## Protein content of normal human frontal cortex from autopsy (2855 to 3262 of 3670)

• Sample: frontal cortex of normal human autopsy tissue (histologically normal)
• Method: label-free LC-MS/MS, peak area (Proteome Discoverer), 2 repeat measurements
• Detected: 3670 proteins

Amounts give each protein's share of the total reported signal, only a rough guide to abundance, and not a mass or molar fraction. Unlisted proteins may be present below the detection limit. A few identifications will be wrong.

gene	abundance (ppm)
MARK4	6.6
SNRPA	6.6
SNRPB2	6.6
UBE2H	6.5
SCAMP2	6.5
LDAH	6.5
NOMO1	6.5
SNTB1	6.5
RFK	6.5
ATE1	6.5
DAAM1	6.5
RPRD1B	6.4
MESD	6.4
CABIN1	6.4
SPEG	6.4
FCGBP	6.4
BSCL2	6.4
ATP6V0A2	6.4
PITPNC1	6.4
KMT2D	6.4
TECR	6.4
ARHGAP23	6.3
CAPRIN1	6.3
LMNB1	6.3
CACNA2D2	6.3
FERMT2	6.3
EXOC6B	6.3
PLXNC1	6.3
C9	6.3
HACE1	6.3
HSPBP1	6.3
SPRYD4	6.3
CSNK1E	6.3
DPY19L1	6.2
TOR1AIP1	6.2
CEP170	6.2
MTMR2	6.2
AFG2A	6.2
HNRNPUL1	6.2
HOPX	6.2
EMC1	6.2
ARMC8	6.2
VPS33B	6.2
USP11	6.2
LNPEP	6.2
UBE3B	6.2
ACSS3	6.2
NUMBL	6.2
STX16	6.2
BMP2K	6.2
PYCR3	6.1
ILK	6.1
TRIM36	6.1
SF3B2	6.1
GTPBP1	6.1
GFOD1	6.1
ENSA	6.1
FUBP1	6.1
COPZ1	6.1
TRAPPC4	6.1
MEAK7	6.1
COPB1	6.1
LYSMD2	6
UNC13C	6
UNC13B	6
ASAP2	6
CDV3	6
OSBPL1A	6
GFM1	6
METAP2	6
BRCC3	6
GLG1	6
STK25	6
NUDT16L1	6
TANC2	6
SAMHD1	6
DCAF7	6
ITGAM	6
RALGAPB	6
LAMP1	6
ELMO1	6
NOMO2	5.9
SLC25A40	5.9
ENPP4	5.9
BTBD8	5.9
PHKA1	5.9
PHKA2	5.9
EIF3M	5.9
AKAP7	5.9
IAH1	5.9
CHMP2A	5.9
NENF	5.9
PPP1R12A	5.8
CHDH	5.8
CNTFR	5.8
AP3B1	5.8
FER1L4	5.8
NPLOC4	5.8
CACNA1E	5.8
LDHAL6B	5.8
AARS2	5.8
NRXN2	5.8
ACBD5	5.7
VPS39	5.7
DRG2	5.7
WASHC3	5.7
MIX23	5.7
WIPF3	5.7
TMOD1	5.7
RAB11FIP5	5.7
CTPS2	5.6
PLEKHA5	5.6
PCNT	5.6
COQ10B	5.6
COQ10A	5.6
RNMT	5.5
RIN1	5.5
FAM98A	5.5
PSMD10	5.5
SLK	5.5
CCDC22	5.5
ARL6	5.5
RUNDC3A	5.5
PSME2	5.5
GORASP2	5.5
PADI1	5.5
PADI4	5.5
GUCY1A1	5.5
PRKCH	5.5
EGFR	5.4
MAP2K6	5.4
RGN	5.4
FAM169A	5.4
RBP1	5.4
FAAH	5.4
DCTN6	5.4
ATP8A2	5.4
NHLRC2	5.3
NAPRT	5.3
SEH1L	5.3
NCSTN	5.3
PRR36	5.3
RAB11FIP1	5.3
LIMK1	5.3
GOLGA3	5.3
BABAM1	5.3
PLCD3	5.3
FDFT1	5.3
AJM1	5.3
RAPGEF4	5.3
PMPCA	5.2
HMGN2	5.2
FAF2	5.2
DMAC2L	5.2
CNOT9	5.2
PLAA	5.2
RNF170	5.2
DNAH6	5.2
GPRC5B	5.1
SERBP1	5.1
NCK1	5.1
SKIC2	5.1
MAST3	5.1
USP47	5.1
NUDCD3	5.1
HCFC1	5.1
SNRPD1	5.1
CEP41	5.1
CSNK1D	5.1
FXR2	5
DYRK1A	5
MTDH	5
CRP	5
TSG101	5
CDK5RAP3	5
AGRN	5
MAP7D1	5
SPHK2	5
HDDC2	5
NSDHL	5
NEDD4L	4.9
MYO1D	4.9
TRIM25	4.9
NUBP2	4.9
ACIN1	4.9
PARVA	4.9
PARVB	4.9
KPNA4	4.9
EPS15	4.9
VPS53	4.9
LGR5	4.8
LGR6	4.8
GRM1	4.8
SF3B6	4.8
IGLON5	4.8
CDC42BPA	4.8
NDC1	4.8
MROH1	4.8
CFH	4.8
ASMTL	4.8
CACNG2	4.8
MRPS27	4.8
ZER1	4.8
USP24	4.8
TESC	4.8
EIF1	4.8
DCTN5	4.8
PIK3R2	4.8
ABHD11	4.8
L2HGDH	4.7
PREX1	4.7
GOPC	4.7
EEFSEC	4.7
PALS1	4.7
MTARC1	4.7
GSTK1	4.7
NARS2	4.7
GLIPR2	4.7
FTO	4.7
FLII	4.7
DMWD	4.7
FMR1	4.7
AFDN	4.6
TMEM245	4.6
KIF17	4.6
ATP13A1	4.6
DGKI	4.6
TBCEL	4.6
SNRNP200	4.6
RANBP2	4.6
AKAP9	4.5
DDI2	4.5
PTPN5	4.5
SEPHS1	4.5
SNX18	4.5
TTC9	4.5
RBBP9	4.5
MMS19	4.5
ARSA	4.5
NUAK1	4.5
HDGFL2	4.5
KNTC1	4.4
COQ6	4.4
LCMT1	4.4
CC2D1B	4.4
MYG1	4.4
EXOC1	4.4
CSNK1G3	4.4
CSNK1G1	4.4
TRIM9	4.4
ENTPD3	4.4
HECTD1	4.4
PPAT	4.4
UAP1	4.4
ACSF3	4.3
PTPMT1	4.3
ARRB2	4.3
MGRN1	4.3
RGS12	4.3
VPS33A	4.3
MFSD4A	4.3
BZW1	4.2
KIF6	4.2
DHRS11	4.2
TRAPPC1	4.2
GOLGB1	4.2
CTSA	4.2
USP4	4.2
FRY	4.2
IPO8	4.2
DHRS7	4.1
SHANK1	4.1
PDS5B	4.1
CAPN5	4.1
CTSH	4.1
CSNK1A1	4.1
LSM7	4.1
RIC8A	4.1
OPA3	4.1
MRPL17	4.1
TAOK3	4.1
RETREG3	4.1
UQCC1	4.1
TAOK1	4.1
PIK3C3	4.1
DLGAP4	4.1
DDOST	4
SRGAP2	4
SRGAP1	4
BCS1L	4
CCZ1B	4
MRPL16	4
ASTN1	4
ALS2	4
DDRGK1	4
RPL35	4
PRMT8	4
CREG1	4
ELMOD1	4
VPS35L	4
LACTB	3.9
ZMPSTE24	3.9
DNAH8	3.9
ABHD17B	3.9
PFKFB4	3.9
STT3A	3.9
SEC23IP	3.9
LMAN1	3.9
HAX1	3.9
FAM131B	3.9
CCNYL1	3.9
SDCBP	3.8
ENPP7	3.8
PRCP	3.8
TECPR2	3.8
LRRC20	3.8
STIM1	3.8
LRRFIP1	3.7
SYT11	3.7
POFUT1	3.7
NAA25	3.7
PITPNM1	3.7
CLCN6	3.7
PPIF	3.7
TBC1D5	3.7
EIF4G1	3.7
DGKQ	3.7
SMIM13	3.7
TSC22D4	3.6
SYT7	3.6
MRPL44	3.6
ARF6	3.6
ARHGAP32	3.6
LZTS3	3.6
BRI3BP	3.6
ISCA2	3.6
RBSN	3.6
JAGN1	3.6
CPEB4	3.6
CPEB3	3.6
PDK1	3.6
ELMO2	3.6
CCDC177	3.6
LGI4	3.6
CLPB	3.6
ZFR	3.6
TMEM35A	3.5
DYNLT1	3.5
SSR4	3.5
HDHD5	3.5
KCNQ2	3.5
REEP1	3.5
PUF60	3.5
HDDC3	3.5
DKC1	3.5
CTBP2	3.5
UBR1	3.5
AKTIP	3.5
SERPINB6	3.5
REEP6	3.5
ALOX5	3.5
TRAPPC11	3.4
CCM2	3.4
NT5E	3.4
RER1	3.4
IPO9	3.4
HSPB8	3.4
FAM120C	3.4
STAMBPL1	3.4
DOHH	3.4
NDEL1	3.4
ABHD6	3.3
SF3A1	3.3
PSD	3.3
PEF1	3.3
DIABLO	3.3
COMTD1	3.3
ACSF2	3.3
NECTIN1	3.3
ADCY1	3.3
EIF4G3	3.3
API5	3.3
RSL1D1	3.2
BTF3L4	3.2
SMYD3	3.2
SERPINI2	3.2
SERPINB1	3.2
REXO2	3.2
ZC3H15	3.2
NGLY1	3.2
LYRM7	3.2
POMGNT2	3.2
LTN1	3.2
SHANK2	3.2
CALCOCO1	3.2
RALGAPA1	3.1
ABCB7	3.1
PTPN1	3.1
ABHD16A	3.1
OCRL	3.1
FNTA	3.1
PIGK	3.1
ANP32E	3.1
LPCAT4	3.1
UBAC1	3.1
PITPNM3	3.1
WDR11	3.1
SAFB2	3.1